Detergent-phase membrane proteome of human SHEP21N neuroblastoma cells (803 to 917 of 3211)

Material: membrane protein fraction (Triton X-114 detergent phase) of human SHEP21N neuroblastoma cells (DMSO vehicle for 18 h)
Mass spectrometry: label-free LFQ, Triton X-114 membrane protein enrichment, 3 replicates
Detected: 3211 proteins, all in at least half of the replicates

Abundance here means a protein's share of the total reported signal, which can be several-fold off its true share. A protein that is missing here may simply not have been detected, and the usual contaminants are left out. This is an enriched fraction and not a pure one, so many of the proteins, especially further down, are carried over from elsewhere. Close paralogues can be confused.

| symbol | accession | amount (%) | seen in | annotated in |
| --- | --- | --- | --- | --- |
| MYL6 | P60660 | 0.018 | 3/3 |  |
| LAMP2 | P13473 | 0.018 | 3/3 | lysosome and endosome membrane |
| GPR89A/GPR89B | B7ZAQ6 | 0.018 | 3/3 | Golgi |
| NT5C3A | Q9H0P0 | 0.018 | 3/3 | cytoplasm and endoplasmic reticulum |
| SEC62 | Q99442 | 0.018 | 3/3 | endoplasmic reticulum |
| RPS7 | P62081 | 0.018 | 3/3 | cytoplasm and cytoskeleton |
| TUBGCP4 | Q9UGJ1 | 0.018 | 3/3 | cytoplasm and cytoskeleton |
| ALG9 | Q9H6U8 | 0.018 | 3/3 | endoplasmic reticulum |
| RAB29 | O14966 | 0.018 | 3/3 | cell membrane and cytoplasm |
| VPS25 | Q9BRG1 | 0.018 | 3/3 | cytoplasm and endosome membrane |
| PREB | Q9HCU5 | 0.018 | 3/3 | endoplasmic reticulum and nucleus |
| DARS1 | P14868 | 0.018 | 3/3 | cytoplasm and cytosol |
| AKAP1 | Q92667 | 0.018 | 3/3 | mitochondrion |
| BET1 | O15155 | 0.017 | 3/3 | endoplasmic reticulum and Golgi |
| EIF4A3 | P38919 | 0.017 | 3/3 | nucleus and cytoplasm |
| RPTOR | Q8N122 | 0.017 | 3/3 | lysosome and cytoplasm |
| NDUFA4 | O00483 | 0.017 | 3/3 | mitochondrion |
| NDUFB5 | O43674 | 0.017 | 3/3 | mitochondrion |
| MTCH1 | Q9NZJ7 | 0.017 | 3/3 | mitochondrion |
| HNRNPF | P52597 | 0.017 | 3/3 | nucleus and nucleoplasm |
| PKMYT1 | Q99640 | 0.017 | 3/3 | endoplasmic reticulum and Golgi |
| SRC | P12931 | 0.017 | 3/3 | cell membrane and mitochondrion |
| ZWILCH | Q9H900 | 0.017 | 3/3 | chromosome and centromere |
| SRP54 | P61011 | 0.017 | 3/3 | nucleus and cytoplasm |
| PSME4 | Q14997 | 0.017 | 3/3 | cytoplasm and cytosol |
| EPG5 | Q9HCE0 | 0.017 | 3/3 | cytoplasm and perinuclear region |
| FASN | P49327 | 0.017 | 3/3 | cytoplasm and melanosome |
| CCDC47 | Q96A33 | 0.017 | 3/3 | endoplasmic reticulum and rough endoplasmic reticulum membrane |
| GOSR1 | O95249 | 0.017 | 3/3 | Golgi |
| PPP2CA/PPP2CB | P67775 | 0.017 | 3/3 | cytoplasm and nucleus |
| MAPRE2 | Q15555 | 0.017 | 3/3 | cytoplasm and cytoskeleton |
| TOMM7 | Q9P0U1 | 0.017 | 3/3 | mitochondrion |
| DDX39A | O00148 | 0.017 | 3/3 | nucleus and cytoplasm |
| SLC39A7 | Q92504 | 0.017 | 3/3 | endoplasmic reticulum and Golgi |
| PPIA | P62937 | 0.017 | 3/3 | cytoplasm and secreted |
| SLC5A6 | Q9Y289 | 0.017 | 3/3 | cell membrane and apical cell membrane |
| KIAA2013 | Q8IYS2 | 0.017 | 3/3 | membrane |
| PSMC1 | P62191 | 0.017 | 3/3 | cytoplasm and nucleus |
| YIPF3 | Q9GZM5 | 0.017 | 3/3 | cell membrane and cytoplasm |
| RIF1 | Q5UIP0 | 0.017 | 3/3 | nucleus and chromosome |
| GNAI3 | P08754 | 0.017 | 3/3 | cytoplasm and cell membrane |
| TBC1D15 | Q8TC07 | 0.016 | 3/3 | cytoplasm |
| PIK3C3 | Q8NEB9 | 0.016 | 3/3 | midbody and late endosome |
| NECTIN2 | Q92692 | 0.016 | 3/3 | cell membrane |
| QKI | Q96PU8 | 0.016 | 3/3 | nucleus and cytoplasm |
| PTGFRN | Q9P2B2 | 0.016 | 3/3 | endoplasmic reticulum and Golgi |
| S100A16 | Q96FQ6 | 0.016 | 3/3 | nucleus and nucleolus |
| FUNDC2 | Q9BWH2 | 0.016 | 3/3 | mitochondrion and nucleus |
| ENO1 | P06733 | 0.016 | 3/3 | cytoplasm and cell membrane |
| UBR4 | Q5T4S7 | 0.016 | 3/3 | cytoplasm and cytoskeleton |
| RTN4IP1 | Q8WWV3 | 0.016 | 3/3 | mitochondrion |
| EXOC1 | Q9NV70 | 0.016 | 3/3 | midbody and midbody ring |
| ORC4 | O43929 | 0.016 | 3/3 | nucleus |
| KDSR | Q06136 | 0.016 | 3/3 | endoplasmic reticulum |
| SCAMP4 | Q969E2 | 0.016 | 3/3 | membrane |
| ACOT7 | O00154 | 0.016 | 3/3 | cytoplasm and cytosol |
| TMUB1 | Q9BVT8 | 0.016 | 3/3 | membrane and postsynaptic cell membrane |
| ACAD9 | Q9H845 | 0.016 | 3/3 | mitochondrion |
| OCIAD2 | Q56VL3 | 0.016 | 3/3 | endosome and mitochondrion |
| QRICH1 | Q2TAL8 | 0.016 | 3/3 | nucleus and cytoplasm |
| NUP107 | P57740 | 0.016 | 3/3 | nucleus and nuclear pore complex |
| APOOL | Q6UXV4 | 0.016 | 3/3 | mitochondrion |
| EEF1B2 | P24534 | 0.016 | 3/3 |  |
| LMAN2L | Q9H0V9 | 0.016 | 3/3 | endoplasmic reticulum and Golgi |
| NUP133 | Q8WUM0 | 0.016 | 3/3 | nucleus and nuclear pore complex |
| UCHL5 | Q9Y5K5 | 0.016 | 3/3 | cytoplasm and nucleus |
| TMEM70 | Q9BUB7 | 0.016 | 3/3 | mitochondrion |
| TEX264 | Q9Y6I9 | 0.016 | 3/3 | endoplasmic reticulum and cytoplasmic vesicle |
| PSME3 | P61289 | 0.016 | 3/3 | nucleus and cytoplasm |
| RARS2 | Q5T160 | 0.016 | 3/3 | mitochondrion |
| FLVCR1 | Q9Y5Y0 | 0.016 | 3/3 | cell membrane and mitochondrion |
| GAPVD1 | Q14C86 | 0.016 | 3/3 | membrane and endosome |
| ANO10 | Q9NW15 | 0.016 | 3/3 | cell membrane |
| ASNS | P08243 | 0.016 | 3/3 |  |
| SELENOT | P62341 | 0.016 | 3/3 | endoplasmic reticulum |
| YIPF4 | Q9BSR8 | 0.015 | 3/3 | Golgi |
| DDX5 | P17844 | 0.015 | 3/3 | nucleus and nucleolus |
| RPL23A | P62750 | 0.015 | 3/3 | cytoplasm and nucleus |
| SPG21 | Q9NZD8 | 0.015 | 3/3 | cytoplasm and cytosol |
| FANCD2 | Q9BXW9 | 0.015 | 3/3 | nucleus |
| ALDH7A1 | P49419 | 0.015 | 3/3 | cytoplasm and cytosol |
| BRI3BP | Q8WY22 | 0.015 | 3/3 | mitochondrion |
| RPS6 | P62753 | 0.015 | 3/3 | cytoplasm and nucleus |
| PON2 | Q15165 | 0.015 | 3/3 | membrane |
| CLPX | O76031 | 0.015 | 3/3 | mitochondrion |
| H2BC13/H2BC14/H2BC15/… | Q99880 | 0.015 | 3/3 | nucleus and chromosome |
| PSMD1 | Q99460 | 0.015 | 3/3 |  |
| CD151 | P48509 | 0.015 | 3/3 | cell membrane |
| BAG6 | P46379 | 0.015 | 3/3 | cytoplasm and cytosol |
| RPL10 | P27635 | 0.015 | 3/3 | cytoplasm |
| PSMC4 | P43686 | 0.015 | 3/3 | cytoplasm and nucleus |
| TBL2 | Q9Y4P3 | 0.015 | 3/3 |  |
| COG3 | Q96JB2 | 0.015 | 3/3 | Golgi |
| RAB22A | Q9UL26 | 0.015 | 3/3 | endosome membrane and cell membrane |
| TUBGCP3 | Q96CW5 | 0.015 | 3/3 | cytoplasm and cytoskeleton |
| RFC2 | P35250 | 0.015 | 3/3 | nucleus |
| RAC2 | P15153 | 0.015 | 3/3 | cytoplasm |
| AARS1 | P49588 | 0.015 | 3/3 | cytoplasm and nucleus |
| NUF2 | Q9BZD4 | 0.015 | 2/3 | nucleus and chromosome |
| NIBAN2 | Q96TA1 | 0.015 | 3/3 | cytoplasm and cytosol |
| ACBD5 | Q5T8D3 | 0.015 | 3/3 | peroxisome |
| PSMC5 | P62195 | 0.015 | 3/3 | cytoplasm and nucleus |
| BAG2 | O95816 | 0.015 | 3/3 |  |
| TMEM97 | Q5BJF2 | 0.015 | 3/3 | rough endoplasmic reticulum membrane and nucleus |
| RDH10 | Q8IZV5 | 0.015 | 3/3 | microsome membrane and endoplasmic reticulum |
| TMEM230 | Q96A57 | 0.015 | 3/3 | membrane and Golgi |
| NDUFA11 | Q86Y39 | 0.015 | 3/3 | mitochondrion |
| RAB24 | Q969Q5 | 0.015 | 3/3 | cytoplasm and cytosol |
| SLC25A22 | Q9H936 | 0.015 | 3/3 | mitochondrion |
| PLIN2 | Q99541 | 0.015 | 3/3 | membrane and lipid droplet |
| SYMPK | Q92797 | 0.015 | 3/3 | cytoplasm and cytoskeleton |
| LPGAT1 | Q92604 | 0.015 | 3/3 | endoplasmic reticulum |
| RDH14 | Q9HBH5 | 0.014 | 3/3 |  |
| FDPS | P14324 | 0.014 | 3/3 | cytoplasm |
| ERGIC2 | Q96RQ1 | 0.014 | 3/3 | endoplasmic reticulum and Golgi |